TG 20:2_32:0

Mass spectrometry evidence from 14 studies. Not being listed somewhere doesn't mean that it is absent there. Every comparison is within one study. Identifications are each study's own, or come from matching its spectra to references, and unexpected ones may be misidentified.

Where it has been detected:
blood plasma (Homo sapiens) | 4 studies
liver (Mus musculus) | 2 studies
blood serum (Homo sapiens) | 1 study
umbilical cord blood plasma (Homo sapiens) | 1 study
MCF-7 cells (Homo sapiens) | 1 study
T-47D cells (Homo sapiens) | 1 study
A549 cells (Homo sapiens) | 1 study
bone marrow-derived macrophages (Mus musculus) | 1 study
liver tumor (Mus musculus) | 1 study
blood plasma (Mus musculus) | 1 study
white adipose tissue (Myotis lucifugus) | 1 study

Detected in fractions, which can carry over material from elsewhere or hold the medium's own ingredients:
SH-SY5Y cells, endolysosomes (Homo sapiens) | 1 study

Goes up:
long-chain triglyceride ketogenic diet vs control diet, in plasma of mice bearing A375 human melanoma xenografts: 2.1× (n=11)
LCT-MCT ketogenic diet vs control diet, in plasma of mice bearing A375 human melanoma xenografts: 1.7× (n=10)
long-chain triglyceride ketogenic diet vs control diet, in plasma of mice bearing WM3000 human melanoma xenografts: 3.8× (n=12)
LCT-MCT ketogenic diet vs control diet, in plasma of mice bearing WM3000 human melanoma xenografts: 3.2× (n=12)
long-chain triglyceride ketogenic diet vs control diet, in plasma of mice bearing WM47 human melanoma xenografts: 2.8× (n=7)
acetylated LDL preload vs untreated, in bone marrow-derived macrophages from male C57BL/6J mice: 31× (n=4)
TLR3 ligand (48 h) vs untreated, in bone marrow-derived macrophages from male C57BL/6J mice: 23× (n=4)
TLR4 ligand (48 h) vs untreated, in bone marrow-derived macrophages from male C57BL/6J mice: 28× (n=4)
TLR7 ligand (48 h) vs untreated, in bone marrow-derived macrophages from male C57BL/6J mice: 2.2× (n=4); this study has 4 more such comparisons
TLR3 ligand (24 h) vs untreated, in bone marrow-derived macrophages differentiated in culture from C57BL/6J mice: 2.7× (n=4)
TLR4 ligand (24 h) vs untreated, in bone marrow-derived macrophages differentiated in culture from C57BL/6J mice: 1.7× (n=4)
TLR2 ligand (48 h) vs untreated, in bone marrow-derived macrophages differentiated in culture from C57BL/6J mice: 2× (n=4)
TLR3 ligand (48 h) vs untreated, in bone marrow-derived macrophages differentiated in culture from C57BL/6J mice: 18× (n=4); this study has 3 more such comparisons
TLR2 ligand (48 h) vs untreated, in bone marrow-derived macrophages from C57BL/6J mice: 2× (n=4)
TLR3 ligand (48 h) vs untreated, in bone marrow-derived macrophages from C57BL/6J mice: 28× (n=4)
TLR4 ligand (48 h) vs untreated, in bone marrow-derived macrophages from C57BL/6J mice: 14× (n=4)
TLR7 ligand (48 h) vs untreated, in bone marrow-derived macrophages from C57BL/6J mice: 8.2× (n=4); this study has 2 more such comparisons
interferon-beta vs untreated, in bone marrow-derived macrophages from C57BL/6J mice, wild-type: 1.7× (n=4)
interferon-gamma vs untreated, in bone marrow-derived macrophages from C57BL/6J mice, wild-type: 1.8× (n=4)
TLR3 ligand vs untreated, in bone marrow-derived macrophages from C57BL/6J mice, wild-type: 8.9× (n=4)
TLR4 ligand vs untreated, in bone marrow-derived macrophages from C57BL/6J mice, wild-type: 5.1× (n=4); this study has 4 more such comparisons
high fat diet vs control diet, both PBS injected, in liver of adult male C57BL/6N mice: 8.5× (n=4)
tumor vs adjacent liver, high fat diet with diethylnitrosamine, in hepatocellular carcinoma tumor tissue of adult male C57BL/6N mice vs liver of adult male C57BL/6N mice: 3.5× (n=4)
giredestrant (1 nM, 7 days) vs DMSO, in human MCF-7 breast cancer cells: 1.6× (n=4)
palbociclib (200 nM, 7 days) vs DMSO, in human MCF-7 breast cancer cells: 2× (n=4)
giredestrant plus palbociclib (7 days) vs DMSO, in human MCF-7 breast cancer cells: 4.6× (n=4)